TG 17:2_36:3

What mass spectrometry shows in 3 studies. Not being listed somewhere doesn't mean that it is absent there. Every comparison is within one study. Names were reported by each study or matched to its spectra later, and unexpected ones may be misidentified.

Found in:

blood plasma (Homo sapiens); 1 study
blood plasma (Mus musculus); 1 study
liver (Rattus norvegicus); 1 study

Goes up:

long-chain triglyceride ketogenic diet vs control diet [plasma of mice bearing A375 human melanoma xenografts]: 2-fold (n=11)
LCT-MCT ketogenic diet vs control diet [plasma of mice bearing A375 human melanoma xenografts]: 1.7-fold (n=10)
long-chain triglyceride ketogenic diet vs control diet [plasma of mice bearing WM3000 human melanoma xenografts]: 3.1-fold (n=12)
LCT-MCT ketogenic diet vs control diet [plasma of mice bearing WM3000 human melanoma xenografts]: 2.1-fold (n=12)
long-chain triglyceride ketogenic diet vs control diet [plasma of mice bearing WM47 human melanoma xenografts]: 3.2-fold (n=7)